# pheT – Phenylalanine--tRNA ligase beta subunit, Akkermansia muciniphila

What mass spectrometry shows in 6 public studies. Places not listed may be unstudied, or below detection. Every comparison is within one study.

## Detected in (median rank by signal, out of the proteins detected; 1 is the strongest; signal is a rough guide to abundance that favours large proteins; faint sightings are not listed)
cultured cells — rank 190 of 1400 (4 studies, 37 to 360)
feces (Mus musculus with Bacteroides caecimuris with Akkermansia muciniphila) — rank 2200 of 3900 (1 study)

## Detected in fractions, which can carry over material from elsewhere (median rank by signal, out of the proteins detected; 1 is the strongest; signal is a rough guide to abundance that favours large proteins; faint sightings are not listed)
cultured cells, extracellular vesicles — rank 89 of 1200 (1 study)
cultured cells, EV-free supernatant — rank 150 of 1000 (1 study)

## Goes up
added Akkermansia muciniphila vs Bacteroides caecimuris alone, in control mice, in feces of gnotobiotic mice colonized with Bacteroides caecimuris: quantified only in wild type, +Akkermansia (n=6)
added Akkermansia muciniphila vs Bacteroides caecimuris alone, in Hsp60-deleted mice, in feces of gnotobiotic mice colonized with Bacteroides caecimuris: quantified only in Hsp60 deletion, +Akkermansia (n=6)